scamp2, Secretory carrier-associated membrane protein in Danio rerio [Q7ZV08]

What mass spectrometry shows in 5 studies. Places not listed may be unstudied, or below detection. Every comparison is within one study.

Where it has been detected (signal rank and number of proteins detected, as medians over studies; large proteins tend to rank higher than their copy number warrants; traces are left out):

  ventricle; #2800 of 5000 (1 study)
  atrium; #3000 of 5300 (1 study)
  PAC2 cells; #3300 of 6400 (1 study)
  embryo; #3500 of 5700 (2 studies, 2400 to 4600)
  liver; #3600 of 5200 (1 study)

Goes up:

  day 28 (late stationary phase) vs day 4 (early exponential phase) — zebrafish PAC2 embryonic cell line cultured cells — 1.6× (n=3)